GEO11133p1 (SLIRP2) in Drosophila melanogaster [Q9VHP3]

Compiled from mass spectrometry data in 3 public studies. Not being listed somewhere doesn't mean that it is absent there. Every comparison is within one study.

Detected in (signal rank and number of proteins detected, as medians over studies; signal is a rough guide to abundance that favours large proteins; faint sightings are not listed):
prepupa [rank 4300 of 6900 (1 study)]

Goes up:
fat body of third instar Drosophila melanogaster larvae | POLγ exonuclease-deficient mtDNA mutator vs tamas wild-type control | 2.3-fold (n=4)

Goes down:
dissected guts of adult male Drosophila melanogaster | P. entomophila infection (16 h) vs uninfected | 1.7-fold (n=5)